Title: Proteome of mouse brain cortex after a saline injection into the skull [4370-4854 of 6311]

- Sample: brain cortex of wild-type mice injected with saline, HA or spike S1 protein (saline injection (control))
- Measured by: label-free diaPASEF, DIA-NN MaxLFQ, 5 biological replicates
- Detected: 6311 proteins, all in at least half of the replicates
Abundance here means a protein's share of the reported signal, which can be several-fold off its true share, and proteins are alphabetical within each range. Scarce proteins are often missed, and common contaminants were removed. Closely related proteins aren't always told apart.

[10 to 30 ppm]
- Abcb10 [Q9JI39]
- Abhd10 [Q6PE15]
- Abhd14b [Q8VCR7]
- Abtb3 [Q6GQW0]
- Acad10 [Q8K370]
- Ace2 [Q8R0I0]
- Acsl5 [Q8JZR0]
- Adam17 [Q9Z0F8]
- Adnp [Q9Z103]
- Agtpbp1 [Q641K1]
- Ahdc1 [Q6PAL7]
- Ahnak2 [A0A7N9VR94]
- Akap11 [E9Q777]
- Akt2 [Q60823]
- Akt3 [Q9WUA6]
- Als2 [Q920R0]
- Ankib1 [Q6ZPS6]
- Ankrd13d [Q6PD24]
- Ankrd34b [Q3UUF8]
- Ano8 [Q6PB70]
- Anxa4 [P97429]
- Apc2 [Q9Z1K7]
- Arfip1 [G5E8V9]
- Arhgap12 [Q8C0D4]
- Arhgap17 [Q3UIA2]
- Arhgef17 [Q80U35]
- Arid1a [A2BH40]
- Arl2 [Q9D0J4]
- Armt1 [A6H630]
- Asb6 [Q91ZU1]
- Asph [Q8BSY0]
- Asphd1 [Q2TA57]
- Atg14 [Q8CDJ3]
- Atg2a [Q6P4T0]
- Atg4b [Q8BGE6]
- Atp13a1 [Q9EPE9]
- Atrnl1 [Q6A051]
- Atxn1 [P54254]
- Aup1 [P70295]
- B3gat3 [P58158]
- B4galnt1 [Q09200]
- B4gat1 [Q8BWP8]
- Bag1 [Q60739]
- Bag3 [Q9JLV1]
- Bcap29 [Q61334]
- Bcl2l2 [P70345]
- Bicd1 [Q8BR07]
- Bid [P70444]
- Blvra [Q9CY64]
- Bod1l [E9Q6J5]
- Bop1 [P97452]
- Brd3/Brd4 [Q8K2F0]
- Brd4 [Q9ESU6]
- Brd9 [Q3UQU0]
- Brms1l [Q3U1T3]
- Btbd10 [Q80X66]
- Bud13 [Q8R149]
- C2cd5 [Q7TPS5]
- Cacna1i [E9Q7P2]
- Casp3 [P70677]
- Cast [P51125]
- Ccdc50 [Q810U5]
- Cd68 [P31996]
- Cdc123 [Q8CII2]
- Cdc37l1 [Q9CZP7]
- Cdh22 [Q9WTP5]
- Cdip1 [Q9DB75]
- Cebpzos [Q8BTE5]
- Cep41 [Q99NF3]
- Cggbp1 [Q8BHG9]
- Cgref1 [Q8R1U2]
- Chd8 [Q09XV5]
- Chmp2b [Q8BJF9]
- Chn1 [Q91V57]
- Chrm3 [Q9ERZ3]
- Ciao3 [Q7TMW6]
- Clcc1 [Q99LI2]
- Clcn2 [Q9R0A1]
- Clcn4 [Q61418]
- Clgn [P52194]
- Clpp [O88696]
- Clvs2 [Q8BG92]
- Cnot2 [Q8C5L3]
- Cnr1 [P47746]
- Cog3 [Q8CI04]
- Col12a1 [Q60847]
- Commd2 [Q8BXC6]
- Commd4 [Q9CQ02]
- Commd7 [Q8BG94]
- Coq4 [Q8BGB8]
- Cpeb3 [Q7TN99]
- Cpne2 [P59108]
- Cryzl1 [Q921W4]
- Csmd1 [Q923L3]
- Cul4b [A2A432]
- Cwc27 [Q3TKY6]
- Cyb5r1 [Q9DB73]
- Cygb [Q9CX80]
- Dcaf8 [Q8N7N5]
- Dcn [P28654]
- Dcp1a [Q91YD3]
- Dcx [O88809]
- Ddn [Q80TS7]
- Ddx19b [Q8BZY3]
- Ddx21 [Q9JIK5]
- Ddx42 [Q810A7]
- Dennd4a [E9Q8V6]
- Dennd4c [A6H8H2]
- Desi1 [Q9CQT7]
- Dgke [Q9R1C6]
- Dhrs7 [Q9CXR1]
- Dido1 [Q8C9B9]
- Dnajc10 [Q9DC23]
- Dnajc13 [D4AFX7]
- Dnajc24 [Q91ZF0]
- Dnajc9 [Q91WN1]
- Dnal1 [Q05A62]
- Dnmt1 [P13864]
- Dtx3 [Q80V91]
- Dtymk [P97930]
- Dusp15 [Q8R4V2]
- Dut [Q9CQ43]
- Dync2h1 [Q45VK7]
- Ears2 [Q9CXJ1]
- Edil3 [O35474]
- Efr3a [Q8BG67]
- Ehd2 [Q8BH64]
- Eif2b2 [Q99LD9]
- Eif2b4 [Q61749]
- Elapor1 [A2AFS3]
- Elp2 [Q91WG4]
- Elp3 [Q9CZX0]
- Entpd3 [Q8BFW6]
- Erlec1 [Q8VEH8]
- Exph5 [Q0VAV2]
- Fads1 [Q920L1]
- Fam120c [Q8C3F2]
- Fam184a [E9PW83]
- Fam20b [Q8VCS3]
- Fat3 [Q8BNA6]
- Fbxl20 [Q9CZV8]
- Fbxo22 [Q78JE5]
- Fbxo3 [Q9DC63]
- Fbxo6 [Q9QZN4]
- Fcgr3 [P08508]
- Fcsk [Q7TMC8]
- Fga [E9PV24]
- Fhip2b [Q80YR2]
- Fibp [Q9JI19]
- Flrt1 [Q6RKD8]
- Flrt3 [Q8BGT1]
- Fnbp4 [Q6ZQ03]
- Foxj3 [Q8BUR3]
- Frmd8 [Q3UFK8]
- Fryl [F8VQ05]
- Gabra2 [P26048]
- Gabra4 [Q9D6F4]
- Gabrd [P22933]
- Gamt [O35969]
- Gcat [O88986]
- Gcc1 [Q9D4H2]
- Gdap2 [Q9DBL2]
- Gemin2 [Q9CQQ4]
- Gemin6 [Q9CX53]
- Gfm2 [Q8R2Q4]
- Glmn [Q8BZM1]
- Glmp [Q9JHJ3]
- Glrx2 [Q923X4]
- Gmeb1 [Q9JL60]
- Gnl3l [Q6PGG6]
- Gorab [Q8BRM2]
- Gpatch8 [A2A6A1]
- Gprc5b [Q923Z0]
- Gpt2 [Q8BGT5]
- Gpx7 [Q99LJ6]
- Grid1 [Q61627]
- Grik3 [B1AS29]
- Grip2 [G3XA20]
- Gse1 [Q3U3C9]
- Gsk3a [Q2NL51]
- Gstk1 [Q9DCM2]
- Gstt3 [Q99L20]
- Gtf2e2 [Q9D902]
- H1f10 [Q80ZM5]
- Hacd3 [Q8K2C9]
- Haghl [Q9DB32]
- Hdac2 [P70288]
- Heatr3 [Q8BQM4]
- Hivep2 [Q3UHF7]
- Hspb8 [Q9JK92]
- Hspbp1 [Q99P31]
- Ica1l [Q3TY65]
- Ids [Q08890]
- Ift27 [Q9D0P8]
- Ift74 [Q8BKE9]
- Ift81 [O35594]
- Isoc2a [P85094]
- Itch [Q8C863]
- Itga8 [A2ARA8]
- Itgb5 [O70309]
- Jph1 [Q9ET80]
- Kank4 [Q6P9J5]
- Katnb1 [Q8BG40]
- Kcnj4 [P52189]
- Kctd1 [Q5M956]
- Kctd3 [Q8BFX3]
- Kctd6 [Q8BNL5]
- Kif1b [Q60575]
- Kifap3 [P70188]
- Kpna2 [P52293]
- Kpna6 [O35345]
- Kyat1 [Q8BTY1]
- Lclat1 [Q3UN02]
- Lcp1 [Q61233]
- Lgi2 [Q8K4Z0]
- Lifr [P42703]
- Lpcat2 [Q8BYI6]
- Lpp [Q8BFW7]
- Lrp3 [E9Q1T6]
- Lrrc4b [P0C192]
- Lrrc4c [Q8C031]
- Lrrn1 [Q61809]
- Lrrtm1 [Q8K377]
- Lrrtm2 [Q8BGA3]
- Lsm1 [Q8VC85]
- Lsm12 [Q9D0R8]
- Malsu1 [Q9CWV0]
- Map2k3/Map2k6 [O09110]
- Map3k10 [Q66L42]
- Map3k9 [Q3U1V8]
- Map4k3 [Q99JP0]
- Map4k4 [P97820]
- Map4k5 [Q8BPM2]
- Mapk8 [Q91Y86]
- Mast4 [Q811L6]
- Maz [P56671]
- Mblac1 [Q8BWY4]
- Mboat7 [Q8CHK3]
- Mcam [Q8R2Y2]
- Mcc [E9PWI3]
- Mdp1 [Q9D967]
- Me2 [Q99KE1]
- Med4 [Q9CQA5]
- Mef2c [Q8CFN5]
- Mef2d [Q63943]
- Mfn1 [Q811U4]
- Mios [Q8VE19]
- Mlycd [Q99J39]
- Morn4 [Q6PGF2]
- Mri1 [Q9CQT1]
- Mrpl13 [Q9D1P0]
- Mrpl19 [Q9D338]
- Mrpl28 [Q9D1B9]
- Mrpl32 [Q9DCI9]
- Mrpl45 [Q9D0Q7]
- Mrpl55 [Q9CZ83]
- Mrps10 [Q80ZK0]
- Mrps24 [Q9CQV5]
- Mrps35 [Q8BJZ4]
- Msra [Q9D6Y7]
- Mt-Cyb [P00158]
- Mta1 [Q8K4B0]
- Mtco1 [P00397]
- Mtmr3 [Q8K296]
- Mtx3 [D3YTP3]
- Mvk [Q9R008]
- Myo1c [Q9WTI7]
- Naa25 [Q8BWZ3]
- Nacc1 [Q7TSZ8]
- Naga [Q9QWR8]
- Nbr1 [P97432]
- Nck1 [Q99M51]
- Ncoa1 [P70365]
- Ncoa7 [Q6DFV7]
- Nek4 [Q9Z1J2]
- Nek7 [Q9ES74]
- Nek9 [Q8K1R7]
- Nemf [Q8CCP0]
- Neto1 [Q8R4I7]
- Nexn [Q7TPW1]
- Nf2 [P46662]
- Nfat5 [Q9WV30]
- Nfix [P70257]
- Ngly1 [Q9JI78]
- Nhlrc2 [Q8BZW8]
- Nlk [O54949]
- Noct [O35710]
- Nos1ap [Q9D3A8]
- Notch1 [Q01705]
- Npc2 [Q9Z0J0]
- Nrf1 [Q9WU00]
- Nsdhl [Q9R1J0]
- Nt5e [Q61503]
- Nt5m [Q8VCE6]
- Nub1 [P54729]
- Nup107 [Q8BH74]
- Nup210 [Q9QY81]
- Oard1 [Q8R5F3]
- Olfm3 [P63056]
- Otub2 [Q9CQX0]
- Otud7b [B2RUR8]
- Otulin [Q3UCV8]
- P4ha1 [Q60715]
- Paat [Q9D2Q3]
- Pabir1 [Q9DB52]
- Paox [Q8C0L6]
- Parp3 [Q3ULW8]
- Pars2 [Q8CFI5]
- Pcdhga9 [Q91XX9]
- Pcdhgc3 [Q91XX1]
- Pdcd2 [P46718]
- Pfkfb2 [P70265]
- Pgm3 [Q9CYR6]
- Phactr2 [B1AVP0]
- Pik3r2 [O08908]
- Plpp6 [Q9D4F2]
- Pml [Q60953]
- Pnck [Q9QYK9]
- Poldip2 [Q91VA6]
- Polr2j [O08740]
- Pon2 [Q62086]
- Ppm1l [Q8BHN0]
- Ppp1r18 [Q8BQ30]
- Ppp1r37 [Q8BKR5]
- Ppp1r3g [Q9CW07]
- Prag1 [Q571I4]
- Prelid3a [Q8VE85]
- Prpf4 [Q9DAW6]
- Prrc1 [Q3UPH1]
- Ptbp1 [P17225]
- Ptcd3 [Q14C51]
- Ptpn3 [A2ALK8]
- Ptprm [P28828]
- Pum2 [Q80U58]
- Pxn [Q8VI36]
- Q5EBG8 – Uncharacterized protein C1orf50 homolog
- R3hcc1 [Q8BSI6]
- R3hdm1 [E9Q9Q2]
- Rab27a [Q9ERI2]
- Rab4b [Q91ZR1]
- Rabgap1l [A6H6A9]
- Rapgefl1 [Q68EF8]
- Rbbp6 [P97868]
- Rbbp9 [O88851]
- Rbm15 [Q0VBL3]
- Rbm27 [Q5SFM8]
- Rbm6 [S4R1W5]
- Rcc2 [Q8BK67]
- Retreg3 [Q9CQV4]
- Rfk [Q8CFV9]
- Rgcc [Q9DBX1]
- Rgs7bp [Q8BQP9]
- Ric3 [Q8BPM6]
- Rictor [Q6QI06]
- Rit2 [P70425]
- Rnf115 [Q9D0C1]
- Rnf2 [Q9CQJ4]
- Rpa3 [Q9CQ71]
- Rpl30 [P62889]
- Rpl32 [P62911]
- Rpl37a [P61514]
- Rrp15 [Q9CYX7]
- Rrs1 [Q9CYH6]
- Rtn2 [O70622]
- Rusc2 [Q80U22]
- Rusf1 [Q91W34]
- S100a9 [P31725]
- Saal1 [Q9D2C2]
- Samhd1 [Q60710]
- Scly [Q9JLI6]
- Sec24b [Q80ZX0]
- Seh1l [Q8R2U0]
- Sel1l [Q9Z2G6]
- Selenos [Q9BCZ4]
- Senp7 [Q8BUH8]
- Senp8 [Q9D2Z4]
- Sephs2 [P97364]
- Serinc1 [Q9QZI8]
- Serpina3k [P07759]
- Serpine2 [Q07235]
- Setd1a [E9PYH6]
- Setd3 [Q91WC0]
- Sf3b4 [Q8QZY9]
- Sfr1 [Q8BP27]
- Sh3bgrl2 [Q8BG73]
- Sh3pxd2a [O89032]
- Sh3pxd2b [A2AAY5]
- Shc2 [Q8BMC3]
- Shtn1 [Q8K2Q9]
- Sike1 [Q9CPR7]
- Sin3b [Q62141]
- Sirt5 [Q8K2C6]
- Slc16a7 [O70451]
- Slc20a2 [Q80UP8]
- Slc23a2 [Q9EPR4]
- Slc25a24 [Q8BMD8]
- Slc25a51 [Q5HZI9]
- Slc2a13 [Q3UHK1]
- Slitrk4 [Q810B8]
- Smad2 [Q62432]
- Smyd5 [Q3TYX3]
- Sncg [Q9Z0F7]
- Snrpd1 [P62315]
- Sntb1 [Q99L88]
- Snx14 [Q8BHY8]
- Soat1 [Q61263]
- Sowahb [Q8BZW2]
- Sphk2 [Q9JIA7]
- Spryd3 [E9Q9B3]
- Srgap1 [Q91Z69]
- Srp19 [Q9D7A6]
- Ss18l1 [Q8BW22]
- Stac2 [Q8R1B0]
- Stk38l [Q7TSE6]
- Stmn4 [P63042]
- Stox2 [Q499E5]
- Stx3 [Q64704]
- Suco [Q8C341]
- Syf2 [Q9D198]
- Syt13 [Q9EQT6]
- Syt5 [Q9R0N5]
- Taok3 [Q8BYC6]
- Tbc1d1 [Q60949]
- Tbl1xr1 [Q8BHJ5]
- Tbl2 [Q9R099]
- Tcf25 [Q8R3L2]
- Tcf4 [Q60722]
- Tecpr1 [Q80VP0]
- Tecpr2 [Q3UH45]
- Tef [Q9JLC6]
- Tenm1 [Q9WTS4]
- Tgfb1i1 [Q62219]
- Tgm2 [P21981]
- Th [P24529]
- Thnsl2 [Q80W22]
- Thumpd3 [P97770]
- Tiam1 [Q60610]
- Tigar [Q8BZA9]
- Tkfc [Q8VC30]
- Tle4/Tle2 [Q62441]
- Tmed8 [Q3UHI4]
- Tmem160 [Q9D938]
- Tmtc3 [Q8BRH0]
- Tmub1 [Q9JMG3]
- Tmx1 [Q8VBT0]
- Tnpo1 [Q8BFY9]
- Tp53bp2 [Q8CG79]
- Tpgs1 [Q99MS8]
- Tra2a [Q6PFR5]
- Traf3 [Q60803]
- Trak1 [Q6PD31]
- Trhde [Q8K093]
- Trmt10c [Q3UFY8]
- Trp53i11 [Q4QQM4]
- Trpm3 [J9S314]
- Tsc22d1 [P62500]
- Tsnax [Q9QZE7]
- Ttc27 [Q8CD92]
- Ttc5 [Q99LG4]
- Tubgcp2 [Q921G8]
- Tubgcp3 [P58854]
- Tyro3 [P55144]
- Ubap2 [Q91VX2]
- Ube2j1 [Q9JJZ4]
- Ubl3 [Q9Z2M6]
- Usp32 [F8VPZ3]
- Usp39 [Q3TIX9]
- Vamp8 [O70404]
- Vezt [Q3ZK22]
- Vma12 [Q5SYH2]
- Vma21 [Q78T54]
- Vps13a [Q5H8C4]
- Vtn [P29788]
- Xpot [Q9CRT8]
- Yes1 [Q04736]
- Zbed3 [Q9D0L1]
- Zc3h4 [Q6ZPZ3]
- Zeb2 [Q9R0G7]
- Zfyve9 [A2A8R0]
- Znf148 [Q61624]
- Znf318 [Q99PP2]
- Znf428 [Q8C1M2]
- Znf598 [Q80YR4]
- Zw10 [O54692]
- Zzef1 [Q5SSH7]